**Escherichia coli selO (Protein nucleotidyltransferase SelO)**

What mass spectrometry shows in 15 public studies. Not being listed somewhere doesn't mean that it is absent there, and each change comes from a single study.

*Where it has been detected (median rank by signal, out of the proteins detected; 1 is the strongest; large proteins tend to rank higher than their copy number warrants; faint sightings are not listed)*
  cultured cells (Escherichia coli with Escherichia virus T7)  no. 1300 of 2700 (1 study)
  cultured cells  no. 1200 of 2100 (11 studies, middle half 1100 to 1400)
  biofilm  no. 1600 of 2500 (1 study)

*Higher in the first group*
  aerobic vs anaerobic growth, wild type [uropathogenic Escherichia coli CFT073 cells grown in MOPS glucose minimal medium]: 4.6× (n=3)
  aerobic vs anaerobic growth, wild type [Escherichia coli K-12 MG1655 cells grown in MOPS glucose minimal medium]: 7.2× (n=3)

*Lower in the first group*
  glucose plus casamino acids vs glucose only, wild type [Escherichia coli BW25113 cells grown in M9 minimal medium]: 1.6× (n=3)